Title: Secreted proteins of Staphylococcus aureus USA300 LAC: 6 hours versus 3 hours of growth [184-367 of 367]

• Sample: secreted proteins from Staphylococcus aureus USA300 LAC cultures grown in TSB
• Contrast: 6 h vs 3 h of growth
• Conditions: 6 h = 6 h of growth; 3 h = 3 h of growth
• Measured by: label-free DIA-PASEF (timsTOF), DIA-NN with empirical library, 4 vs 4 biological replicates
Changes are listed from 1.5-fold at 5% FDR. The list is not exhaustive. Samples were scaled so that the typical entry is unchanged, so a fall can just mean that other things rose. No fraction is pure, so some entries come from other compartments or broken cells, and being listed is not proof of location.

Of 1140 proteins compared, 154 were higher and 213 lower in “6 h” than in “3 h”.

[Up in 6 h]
• essB, Type VII secretion system protein EssB; 2x, q=0.01
• SAUSA300_0786, Organic hydroperoxide resistance protein-like; 2x, q=0.009
• prsA, Foldase protein PrsA; 2x, q=0.0002
• SAUSA300_0602, Uncharacterized protein; 2x, q=0.0009
• SAUSA300_1890, Staphopain A; 2x, q=0.0002
• SAUSA300_1440, Uncharacterized protein; 2x, q=0.0003
• SAUSA300_0101, Uncharacterized lipoprotein SAUSA300_0101; 1.9x, q=0.007
• SAUSA300_1509, Peptidase, rhomboid family; 1.9x, q=0.05
• betB, Betaine-aldehyde dehydrogenase; 1.9x, q=0.01
• SAUSA300_2112, YbbR-like domain-containing protein; 1.9x, q=0.0003
• SAUSA300_2148, Alpha/beta hydrolase; 1.9x, q=0.0004
• nuc, Thermonuclease; 1.9x, q=0.01
• folD, Bifunctional protein FolD; 1.9x, q=0.0008
• SAUSA300_1155, Zinc metalloprotease; 1.9x, q=0.02
• ald1, Alanine dehydrogenase 1; 1.9x, q=0.04
• fruA, Fructose specific permease; 1.9x, q=0.008
• scdA, Iron-sulfur cluster repair protein ScdA; 1.9x, q=0.01
• aldA, Putative aldehyde dehydrogenase AldA; 1.8x, q=0.03
• isdC, Iron-regulated surface determinant protein C; 1.8x, q=0.04
• SAUSA300_1460, Peptidase, M20/M25/M40 family; 1.8x, q=0.005
• seq, Staphylococcal enterotoxin Q; 1.8x, q=0.03
• ipdC, Alpha-keto-acid decarboxylase; 1.8x, q=0.003
• rpsM, Small ribosomal subunit protein uS13; 1.8x, q=0.04
• ureE, Urease accessory protein UreE; 1.8x, q=0.005
• hslV, ATP-dependent protease subunit HslV; 1.8x, q=0.008
• SAUSA300_0692, DoxX family protein; 1.8x, q=0.02
• SAUSA300_2581, Putative surface anchored protein; 1.8x, q=0.02
• drp35, Lactonase drp35; 1.8x, q=0.04
• SAUSA300_2461, Glyoxalase family protein; 1.7x, q=0.02
• SAUSA300_1059, Putative exotoxin 1; 1.7x, q=0.002
• SAUSA300_2529, PhnB-like domain-containing protein; 1.7x, q=0.01
• tarI, Ribitol-5-phosphate cytidylyltransferase; 1.7x, q=0.04
• SAUSA300_0100, Uncharacterized lipoprotein SAUSA300_0100; 1.7x, q=0.007
• fhs, Formate--tetrahydrofolate ligase; 1.7x, q=0.002
• SAUSA300_0997, UPF0223 protein SAUSA300_0997; 1.7x, q=0.007
• SAUSA300_2517, Amidohydrolase family protein; 1.7x, q=0.005
• sucC, Succinate--CoA ligase [ADP-forming] subunit beta; 1.7x, q=0.01
• SAUSA300_0404, Exotoxin; 1.7x, q=0.01
• sdrC, Serine-aspartate repeat-containing protein C; 1.7x, q=0.003
• moaC, Cyclic pyranopterin monophosphate synthase; 1.7x, q=0.04
• SAUSA300_0173, DUF4242 domain-containing protein; 1.6x, q=0.02
• SAUSA300_1687, FtsK/SpoIIIE family protein; 1.6x, q=0.02
• SAUSA300_0858, S1 motif domain-containing protein; 1.6x, q=0.02
• pbp2, Penicillin binding protein 2; 1.6x, q=0.004
• ltaS, Lipoteichoic acid synthase; 1.6x, q=0.004
• SAUSA300_1894, Nicotinate phosphoribosyltransferase; 1.6x, q=0.04
• rplO, Large ribosomal subunit protein uL15; 1.6x, q=0.02
• SAUSA300_0982, DUF697 domain-containing protein; 1.6x, q=0.002
• pknB, Serine/threonine-protein kinase PrkC; 1.6x, q=0.005
• srrA, Transcriptional regulatory protein SrrA; 1.6x, q=0.03
• gcvPB, Probable glycine dehydrogenase (decarboxylating) subunit 2; 1.6x, q=0.02
• ung, Uracil-DNA glycosylase; 1.6x, q=0.04
• chdC, Coproheme decarboxylase; 1.6x, q=0.01
• nagA, N-acetylglucosamine-6-phosphate deacetylase; 1.6x, q=0.02
• hpf, Ribosome hibernation promotion factor; 1.6x, q=0.03
• SAUSA300_1303, YozC; 1.6x, q=0.04
• fabZ, 3-hydroxyacyl-[acyl-carrier-protein] dehydratase FabZ; 1.6x, q=0.02
• SAUSA300_pUSA010004, Uncharacterized protein; 1.6x, q=0.01
• pepT, Peptidase T; 1.6x, q=0.006
• SAUSA300_2097, NAD(P)-binding domain-containing protein; 1.6x, q=0.01
• gnd, 6-phosphogluconate dehydrogenase, decarboxylating; 1.6x, q=0.02
• SAUSA300_1376, Putative lipoprotein; 1.6x, q=0.007
• SAUSA300_1853, Uncharacterized protein; 1.6x, q=0.03
• divIB, Cell division protein DivIB; 1.5x, q=0.03
• fba, Fructose-bisphosphate aldolase; 1.5x, q=0.03
• sak, Staphylokinase; 1.5x, q=0.004
• SAUSA300_0234, nitric oxide dioxygenase; 1.5x, q=0.02
• SAUSA300_1184, Thiamine-binding protein domain-containing protein; 1.5x, q=0.04
• SAUSA300_1698, YtxH domain-containing protein; 1.5x, q=0.005
• SAUSA300_1106, Putative lipoprotein; 1.5x, q=0.03
• SAUSA300_2504, Acyltransferase; 1.5x, q=0.04
• trxA, Thioredoxin; 1.5x, q=0.006

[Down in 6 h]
• SAUSA300_1971, Endoribonuclease MazF; 2.5x, q=0.01
• murA, UDP-N-acetylglucosamine 1-carboxyvinyltransferase; 2.5x, q=0.0003
• rplM, Large ribosomal subunit protein uL13; 2.4x, q=0.001
• rsbU, Sigma-B regulation protein; 2.4x, q=0.002
• rplS, Large ribosomal subunit protein bL19; 2.4x, q=9e-05
• dnaN, Beta sliding clamp; 2.4x, q=6e-05
• rpoB, DNA-directed RNA polymerase subunit beta; 2.4x, q=0.0003
• SAUSA300_0430, Serine aminopeptidase S33 domain-containing protein; 2.4x, q=0.001
• SAUSA300_0809, Putative DNA primase; 2.4x, q=0.02
• dnaX, DNA-directed DNA polymerase; 2.4x, q=0.01
• SAUSA300_2299, Multidrug resistance protein A, drug resistance transporter; 2.3x, q=0.02
• alr, Alanine racemase; 2.3x, q=0.01
• hemL2, Glutamate-1-semialdehyde 2,1-aminomutase 2; 2.3x, q=0.02
• thiD, pyridoxal kinase; 2.3x, q=0.0003
• SAUSA300_1302, Uncharacterized protein SAUSA300_1302; 2.3x, q=0.008
• SAUSA300_1465, Pyruvate dehydrogenase E1 component subunit beta; 2.2x, q=0.0004
• clpB, Chaperone protein ClpB; 2.2x, q=0.0001
• pdp, Pyrimidine-nucleoside phosphorylase; 2.2x, q=0.02
• atpH, ATP synthase subunit delta; 2.2x, q=0.0008
• lipM, Octanoyltransferase LipM; 2.2x, q=0.01
• rplA, Large ribosomal subunit protein uL1; 2.1x, q=0.0002
• aspS, Aspartate--tRNA ligase; 2.1x, q=0.02
• SAUSA300_1788, YtxH domain-containing protein; 2.1x, q=0.003
• rplF, Large ribosomal subunit protein uL6; 2.1x, q=0.02
• SAUSA300_1240, UPF0154 protein SAUSA300_1240; 2.1x, q=0.002
• argR, Arginine repressor; 2.1x, q=0.006
• mnmA, tRNA-specific 2-thiouridylase MnmA; 2.1x, q=0.0009
• prs, Ribose-phosphate pyrophosphokinase; 2.1x, q=0.006
• accA, Acetyl-coenzyme A carboxylase carboxyl transferase subunit alpha; 2.1x, q=0.02
• SAUSA300_2004, Gcp-like domain-containing protein; 2.1x, q=0.03
• infB, Translation initiation factor IF-2; 2.1x, q=0.01
• rpsC, Small ribosomal subunit protein uS3; 2.1x, q=0.0003
• gatA, Glutamyl-tRNA(Gln) amidotransferase subunit A; 2.1x, q=0.0003
• sufC, FeS assembly ATPase SufC; 2.1x, q=0.004
• rpsE, Small ribosomal subunit protein uS5; 2.1x, q=0.0009
• SAUSA300_1579, cysteine desulfurase; 2.1x, q=0.01
• SAUSA300_1960, Putative phage-related DNA recombination protein; 2x, q=0.0004
• SAUSA300_0681, Uncharacterized protein; 2x, q=0.001
• SAUSA300_1729, NERD domain-containing protein; 2x, q=0.009
• murE, UDP-N-acetylmuramoyl-L-alanyl-D-glutamate--L-lysine ligase; 2x, q=0.002
• dltD, Protein DltD; 2x, q=0.002
• polA, DNA polymerase I; 2x, q=0.007
• SAUSA300_0251, Putative teichoic acid biosynthesis protein; 2x, q=0.003
• SAUSA300_1673, 1-acyl-sn-glycerol-3-phosphate acyltransferases; 2x, q=0.01
• rsfS, Ribosomal silencing factor RsfS; 2x, q=0.03
• aroC, Chorismate synthase; 2x, q=0.008
• rex, Redox-sensing transcriptional repressor Rex; 2x, q=0.0009
• glpD, Aerobic glycerol-3-phosphate dehydrogenase; 2x, q=0.004
• tetR, Biofilm operon icaADBC HTH-type negative transcriptional regulator IcaR; 2x, q=0.005
• atpA, ATP synthase subunit alpha; 2x, q=0.001
• SAUSA300_2093, DUF393 domain-containing protein; 2x, q=0.05
• SAUSA300_2021, S1 RNA binding domain protein; 2x, q=0.005
• pyrF, Orotidine 5'-phosphate decarboxylase; 2x, q=0.01
• SAUSA300_1082, Pyridoxal phosphate homeostasis protein; 2x, q=0.007
• SAUSA300_1523, Putative pyruvate, phosphate dikinase regulatory protein; 1.9x, q=0.007
• asnS, Asparagine--tRNA ligase; 1.9x, q=0.0005
• atpG, ATP synthase gamma chain; 1.9x, q=0.01
• atpD, ATP synthase subunit beta; 1.9x, q=0.0004
• nusA, Transcription termination/antitermination protein NusA; 1.9x, q=0.0005
• femX, Lipid II:glycine glycyltransferase; 1.9x, q=0.02
• phoH, PhoH-like protein; 1.9x, q=0.05
• SAUSA300_1321, Bacilliredoxin SAUSA300_1321; 1.9x, q=0.001
• coa, Staphylocoagulase; 1.9x, q=0.001
• pyk, Pyruvate kinase; 1.9x, q=0.001
• SAUSA300_2542, Putative long chain fatty acid-CoA ligase VraA; 1.9x, q=0.002
• SAUSA300_1495, Uncharacterized protein; 1.9x, q=0.005
• ureG, Urease accessory protein UreG; 1.9x, q=0.03
• metK, S-adenosylmethionine synthase; 1.9x, q=0.003
• rpoC, DNA-directed RNA polymerase subunit beta'; 1.9x, q=0.04
• gyrB, DNA gyrase subunit B; 1.9x, q=0.04
• rpsJ, Small ribosomal subunit protein uS10; 1.8x, q=0.007
• hutH, Histidine ammonia-lyase; 1.8x, q=0.05
• obg, GTPase Obg; 1.8x, q=0.003
• SAUSA300_1318, DegV family protein; 1.8x, q=0.004
• rplD, Large ribosomal subunit protein uL4; 1.8x, q=0.01
• dat, D-alanine aminotransferase; 1.8x, q=0.004
• SAUSA300_1226, Homoserine dehydrogenase; 1.8x, q=0.03
• ppaC, Probable manganese-dependent inorganic pyrophosphatase; 1.8x, q=0.001
• trmFO, Methylenetetrahydrofolate--tRNA-(uracil-5-)-methyltransferase TrmFO; 1.8x, q=0.004
• tuf, Elongation factor Tu; 1.7x, q=0.001
• SAUSA300_1958, Single-stranded DNA-binding protein; 1.7x, q=0.02
• SAUSA300_0362, Mechanosensitive ion channel family protein; 1.7x, q=0.05
• alaS, Alanine--tRNA ligase; 1.7x, q=0.03
• mgt, Monofunctional glycosyltransferase; 1.7x, q=0.03
• cysK, Cysteine synthase; 1.7x, q=0.004
• SAUSA300_0540, HAD-superfamily hydrolase, subfamily IA, variant 1; 1.7x, q=0.02
• atpF, ATP synthase subunit b; 1.7x, q=0.004
• glmM, Phosphoglucosamine mutase; 1.7x, q=0.0007
• gap, Glyceraldehyde-3-phosphate dehydrogenase; 1.7x, q=0.03
• SAUSA300_1950, Conserved hypothetical phage protein; 1.6x, q=0.04
• hpt, Hypoxanthine phosphoribosyltransferase; 1.6x, q=0.001
• SAUSA300_1036, RNA methyltransferase, TrmH family; 1.6x, q=0.03
• SAUSA300_1336, Uncharacterized protein; 1.6x, q=0.02
• SAUSA300_1938, Phi77 ORF006-like protein, putative capsid protein; 1.6x, q=0.002
• rplW, Large ribosomal subunit protein uL23; 1.6x, q=0.04
• purL, Phosphoribosylformylglycinamidine synthase subunit PurL; 1.6x, q=0.04
• rpsL, Small ribosomal subunit protein uS12; 1.6x, q=0.03
• SAUSA300_2087, Peptidase M20 domain-containing protein 2; 1.6x, q=0.009
• gatB, Aspartyl/glutamyl-tRNA(Asn/Gln) amidotransferase subunit B; 1.6x, q=0.005
• SAUSA300_1934, Phi77 ORF020-like protein, phage major tail protein; 1.6x, q=0.01
• pbp4, Penicillin-binding protein 4; 1.6x, q=0.006
• lipA, Lipoyl synthase; 1.6x, q=0.02
• plsX, Phosphate acyltransferase; 1.5x, q=0.03
• pfkA, ATP-dependent 6-phosphofructokinase; 1.5x, q=0.01
• SAUSA300_0688, Oxidoreductase, aldo/keto reductase family; 1.5x, q=0.009
• SAUSA300_1369, Pyridine nucleotide-disulfide oxidoreductase; 1.5x, q=0.02
• rplK, Large ribosomal subunit protein uL11; 1.5x, q=0.006
• sbi, Immunoglobulin-binding protein Sbi; 1.5x, q=0.001
• SAUSA300_0408, Putative surface protein; 1.5x, q=0.007
• pdxS, Pyridoxal 5'-phosphate synthase subunit PdxS; 1.5x, q=0.04
• groEL, Chaperonin GroEL; 1.5x, q=0.01
• rpmC, Large ribosomal subunit protein uL29; 1.5x, q=0.04